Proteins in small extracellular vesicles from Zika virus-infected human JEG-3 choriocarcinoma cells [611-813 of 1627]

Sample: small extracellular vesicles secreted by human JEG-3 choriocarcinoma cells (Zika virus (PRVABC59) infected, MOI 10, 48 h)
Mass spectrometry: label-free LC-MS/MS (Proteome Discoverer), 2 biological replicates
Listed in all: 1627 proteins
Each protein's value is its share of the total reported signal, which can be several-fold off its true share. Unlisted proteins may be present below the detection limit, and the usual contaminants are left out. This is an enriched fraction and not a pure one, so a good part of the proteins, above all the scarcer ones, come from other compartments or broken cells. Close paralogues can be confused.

ATP1A1 Sodium/potassium-transporting ATPase subunit alpha-1: 0.018%
RPS14 40S ribosomal protein S14: 0.018%
GTF3C4 General transcription factor 3C polypeptide 4: 0.018%
SCFD1 Sec1 family domain-containing protein 1: 0.017%
DDX1 ATP-dependent RNA helicase DDX1: 0.017%
HSPA13 Heat shock 70 kDa protein 13: 0.017%
KHDRBS1 KH domain-containing, RNA-binding, signal transduction-associated protein 1: 0.017%
EIF3M Eukaryotic translation initiation factor 3 subunit M: 0.017%
VGF Neurosecretory protein VGF: 0.017%
EMILIN2 EMILIN-2: 0.017%
PRDX5 Peroxiredoxin-5, mitochondrial: 0.017%
CALD1 Caldesmon: 0.017%
SAE1 SUMO-activating enzyme subunit 1: 0.017%
RPS16 40S ribosomal protein S16: 0.017%
LAMP1 Lysosome-associated membrane glycoprotein 1: 0.017%
ANXA8 Annexin A8: 0.017%
PRSS8 Prostasin: 0.017%
CKMT1A Creatine kinase U-type, mitochondrial: 0.017%
GLA Alpha-galactosidase: 0.016%
AGFG1 Arf-GAP domain and FG repeat-containing protein 1: 0.016%
CRISPLD2 Cysteine-rich secretory protein LCCL domain-containing 2: 0.016%
USP5 Ubiquitin carboxyl-terminal hydrolase 5: 0.016%
TPD52L2 Tumor protein D54: 0.016%
PSME1 Proteasome activator complex subunit 1: 0.016%
RUVBL1 RuvB-like 1: 0.016%
PLAA Phospholipase A-2-activating protein: 0.016%
PLD3 5'-3' exonuclease PLD3: 0.016%
PFKL ATP-dependent 6-phosphofructokinase, liver type: 0.016%
ARHGAP1 Rho GTPase-activating protein 1: 0.016%
SORT1 Sortilin: 0.016%
PAFAH1B2 Platelet-activating factor acetylhydrolase IB subunit alpha2: 0.016%
CTTN Src substrate cortactin: 0.016%
CP Ceruloplasmin: 0.016%
VAPA Vesicle-associated membrane protein-associated protein A: 0.016%
EIF4B Eukaryotic translation initiation factor 4B: 0.016%
BUB3 Mitotic checkpoint protein BUB3: 0.016%
LRRC47 Leucine-rich repeat-containing protein 47: 0.015%
NSFL1C NSFL1 cofactor p47: 0.015%
ADAMTS1 A disintegrin and metalloproteinase with thrombospondin motifs 1: 0.015%
RPS6 Small ribosomal subunit protein eS6: 0.015%
PSMD6 26S proteasome non-ATPase regulatory subunit 6: 0.015%
IGF2BP1 Insulin-like growth factor 2 mRNA-binding protein 1: 0.015%
MOB1B MOB kinase activator 1B: 0.015%
IDI1 Isopentenyl-diphosphate Delta-isomerase 1: 0.015%
RPRD1B Regulation of nuclear pre-mRNA domain-containing protein 1B: 0.015%
RPL6 Large ribosomal subunit protein eL6: 0.015%
PPP2CA Serine/threonine-protein phosphatase 2A catalytic subunit alpha isoform: 0.015%
PICALM Phosphatidylinositol-binding clathrin assembly protein: 0.015%
SUGT1 Protein SGT1 homolog: 0.015%
EIF3D Eukaryotic translation initiation factor 3 subunit D: 0.015%
AAK1 AP2-associated protein kinase 1: 0.015%
PSMC2 26S proteasome regulatory subunit 7: 0.015%
EFTUD2 116 kDa U5 small nuclear ribonucleoprotein component: 0.015%
FABP5 Fatty acid-binding protein 5: 0.015%
CST3 Cystatin-C: 0.015%
SGTA Small glutamine-rich tetratricopeptide repeat-containing protein alpha: 0.015%
ATXN10 Ataxin-10: 0.014%
CSF2RA Granulocyte-macrophage colony-stimulating factor receptor subunit alpha: 0.014%
DSP Desmoplakin: 0.014%
SRSF1 Serine/arginine-rich splicing factor 1: 0.014%
PSMD13 26S proteasome non-ATPase regulatory subunit 13: 0.014%
RPS9 Small ribosomal subunit protein uS4: 0.014%
SDF4 45 kDa calcium-binding protein: 0.014%
WDR12 Ribosome biogenesis protein WDR12: 0.014%
CRKL Crk-like protein: 0.014%
AFDN Afadin: 0.014%
PGP Glycerol-3-phosphate phosphatase: 0.014%
PFDN6 Prefoldin subunit 6: 0.014%
CD2AP CD2-associated protein: 0.014%
RCOR1 REST corepressor 1: 0.014%
SPTBN1 Spectrin beta chain, non-erythrocytic 1: 0.014%
NOLC1 Nucleolar and coiled-body phosphoprotein 1: 0.014%
TMPO Lamina-associated polypeptide 2, isoform alpha: 0.014%
CUL4B Cullin-4B: 0.014%
SF3B4 Splicing factor 3B subunit 4: 0.014%
EIF3F Eukaryotic translation initiation factor 3 subunit F: 0.014%
CUL2 Cullin-2: 0.014%
EIF3K Eukaryotic translation initiation factor 3 subunit K: 0.013%
PACSIN2 Protein kinase C and casein kinase substrate in neurons protein 2: 0.013%
ALPG Alkaline phosphatase, germ cell type: 0.013%
EIF5 Eukaryotic translation initiation factor 5: 0.013%
NRDC Nardilysin: 0.013%
DDX6 Probable ATP-dependent RNA helicase DDX6: 0.013%
EDF1 Endothelial differentiation-related factor 1: 0.013%
GPC4 Glypican-4: 0.013%
KIF5B Kinesin-1 heavy chain: 0.013%
STXBP1 Syntaxin-binding protein 1: 0.013%
DNAJC8 DnaJ homolog subfamily C member 8: 0.013%
MFAP5 Microfibrillar-associated protein 5: 0.013%
ARPC5 Actin-related protein 2/3 complex subunit 5: 0.013%
RPS5 40S ribosomal protein S5: 0.013%
ARID3A AT-rich interactive domain-containing protein 3A: 0.013%
PPP4R2 Serine/threonine-protein phosphatase 4 regulatory subunit 2: 0.013%
PSMC3 26S proteasome regulatory subunit 6A: 0.013%
SMC3 Structural maintenance of chromosomes protein 3: 0.013%
ACOT7 Cytosolic acyl coenzyme A thioester hydrolase: 0.013%
DNAJB11 DnaJ homolog subfamily B member 11: 0.013%
CLDN6 Claudin-6: 0.013%
DHX15 ATP-dependent RNA helicase DHX15: 0.013%
TXN Thioredoxin: 0.013%
EIF3E Eukaryotic translation initiation factor 3 subunit E: 0.013%
PEAK1 Inactive tyrosine-protein kinase PEAK1: 0.013%
HUWE1 E3 ubiquitin-protein ligase HUWE1: 0.013%
PYM1 Partner of Y14 and mago: 0.012%
ACTL6A Actin-like protein 6A: 0.012%
TUBB4A Tubulin beta-4A chain: 0.012%
FAM50A Protein FAM50A: 0.012%
RPS3A 40S ribosomal protein S3a: 0.012%
MVD Diphosphomevalonate decarboxylase: 0.012%
BROX BRO1 domain-containing protein BROX: 0.012%
RPL7A Large ribosomal subunit protein eL8: 0.012%
CREG1 Protein CREG1: 0.012%
PITPNB Phosphatidylinositol transfer protein beta isoform: 0.012%
XPNPEP1 Xaa-Pro aminopeptidase 1: 0.012%
HSD17B1 17-beta-hydroxysteroid dehydrogenase type 1: 0.012%
RHOA Transforming protein RhoA: 0.012%
PPP2R5D Serine/threonine-protein phosphatase 2A 56 kDa regulatory subunit delta isoform: 0.012%
GSR Glutathione reductase, mitochondrial: 0.012%
PSMD3 26S proteasome non-ATPase regulatory subunit 3: 0.012%
USP15 Ubiquitin carboxyl-terminal hydrolase 15: 0.012%
SETD3 Actin-histidine N-methyltransferase: 0.012%
TOR1B Torsin-1B: 0.012%
GDI1 Rab GDP dissociation inhibitor alpha: 0.012%
ADSL Adenylosuccinate lyase: 0.012%
PAFAH1B3 Platelet-activating factor acetylhydrolase IB subunit alpha1: 0.012%
NAP1L4 Nucleosome assembly protein 1-like 4: 0.012%
SAFB Scaffold attachment factor B1: 0.012%
BZW1 eIF5-mimic protein 2: 0.012%
SLC2A3 Solute carrier family 2, facilitated glucose transporter member 3: 0.012%
EPS8L1 Epidermal growth factor receptor kinase substrate 8-like protein 1: 0.012%
LSM2 U6 snRNA-associated Sm-like protein LSm2: 0.012%
KPNA3 Importin subunit alpha-4: 0.012%
CLIP1 CAP-Gly domain-containing linker protein 1: 0.012%
PGM2 Phosphopentomutase: 0.012%
LAIR2 Leukocyte-associated immunoglobulin-like receptor 2: 0.012%
NUCB2 Nucleobindin-2: 0.012%
PSMC4 26S proteasome regulatory subunit 6B: 0.011%
LDLR Low-density lipoprotein receptor: 0.011%
PPID Peptidyl-prolyl cis-trans isomerase D: 0.011%
TRIP10 Cdc42-interacting protein 4: 0.011%
H2BC18 Histone H2B type 2-F: 0.011%
BCCIP BRCA2 and CDKN1A-interacting protein: 0.011%
RPL5 60S ribosomal protein L5: 0.011%
BOLA2 BolA-like protein 2: 0.011%
PTMA Prothymosin alpha: 0.011%
ALDH16A1 Aldehyde dehydrogenase family 16 member A1: 0.011%
RPA2 Replication protein A 32 kDa subunit: 0.011%
LMNB2 Lamin-B2: 0.011%
CDV3 Protein CDV3 homolog: 0.011%
UBQLN1 Ubiquilin-1: 0.011%
HAT1 Histone acetyltransferase type B catalytic subunit: 0.011%
MDK Midkine: 0.011%
TP53BP1 TP53-binding protein 1: 0.011%
NAGLU Alpha-N-acetylglucosaminidase: 0.011%
DNAJC9 DnaJ homolog subfamily C member 9: 0.011%
VAV2 Guanine nucleotide exchange factor VAV2: 0.011%
CORO1B Coronin-1B: 0.011%
EWSR1 RNA-binding protein EWS: 0.011%
MAP4 Microtubule-associated protein 4: 0.011%
LRRFIP1 Leucine-rich repeat flightless-interacting protein 1: 0.011%
DCTN1 Dynactin subunit 1: 0.011%
SUPT16H FACT complex subunit SPT16: 0.011%
FARSB Phenylalanine--tRNA ligase beta subunit: 0.011%
HNRNPDL Heterogeneous nuclear ribonucleoprotein D-like: 0.011%
UFC1 Ubiquitin-fold modifier-conjugating enzyme 1: 0.01%
RPL11 60S ribosomal protein L11: 0.01%
LRP2 Low-density lipoprotein receptor-related protein 2: 0.01%
EIF3H Eukaryotic translation initiation factor 3 subunit H: 0.01%
C1GALT1C1 C1GALT1-specific chaperone 1: 0.01%
OSBP Oxysterol-binding protein 1: 0.01%
SRM Spermidine synthase: 0.01%
TNPO3 Transportin-3: 0.01%
MAT2B Methionine adenosyltransferase 2 subunit beta: 0.01%
HAPLN1 Hyaluronan and proteoglycan link protein 1: 0.01%
CEP85 Centrosomal protein of 85 kDa: 0.01%
ESD S-formylglutathione hydrolase: 0.01%
RPL4 Large ribosomal subunit protein uL4: 0.01%
THBS4 Thrombospondin-4: 0.01%
RPS11 Small ribosomal subunit protein uS17: 0.01%
MMP14 Matrix metalloproteinase-14: 0.01%
TXNDC5 Thioredoxin domain-containing protein 5: 0.01%
MARS1 Methionine--tRNA ligase, cytoplasmic: 0.01%
MINPP1 Multiple inositol polyphosphate phosphatase 1: 0.01%
RAB11B Ras-related protein Rab-11B: 0.01%
RPS26 Small ribosomal subunit protein eS26: 0.01%
PPM1G Protein phosphatase 1G: 0.01%
AGL Glycogen debranching enzyme: 0.0099%
APRT Adenine phosphoribosyltransferase: 0.0099%
MESD LRP chaperone MESD: 0.0099%
DYNLRB1 Dynein light chain roadblock-type 1: 0.0099%
NRP2 Neuropilin-2: 0.0098%
GNE Bifunctional UDP-N-acetylglucosamine 2-epimerase/N-acetylmannosamine kinase: 0.0097%
COPS8 COP9 signalosome complex subunit 8: 0.0097%
ARHGAP18 Rho GTPase-activating protein 18: 0.0097%
STAT1 Signal transducer and activator of transcription: 0.0097%
PSMD1 26S proteasome non-ATPase regulatory subunit 1: 0.0097%
GAPVD1 GTPase-activating protein and VPS9 domain-containing protein 1: 0.0096%
HCFC1 Host cell factor 1: 0.0096%
B3GAT3 Galactosylgalactosylxylosylprotein 3-beta-glucuronosyltransferase: 0.0095%
ACTR1A Alpha-centractin: 0.0095%
NT5DC1 5'-nucleotidase domain-containing protein 1: 0.0095%
MVP Major vault protein: 0.0095%
IGF2 Insulin-like growth factor 2: 0.0095%